Title: Oryctolagus cuniculus Maleylacetoacetate isomerase (GSTZ1)

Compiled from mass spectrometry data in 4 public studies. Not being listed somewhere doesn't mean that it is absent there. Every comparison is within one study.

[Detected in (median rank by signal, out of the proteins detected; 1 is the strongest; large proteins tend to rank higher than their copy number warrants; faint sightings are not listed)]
• liver	rank 13 of 800 (3 studies, 13 to 36)
• liver (Oryctolagus cuniculus with Rabbit haemorrhagic disease virus)	rank 44 of 1200 (1 study)
• heart left ventricle	rank 780 of 4300 (1 study)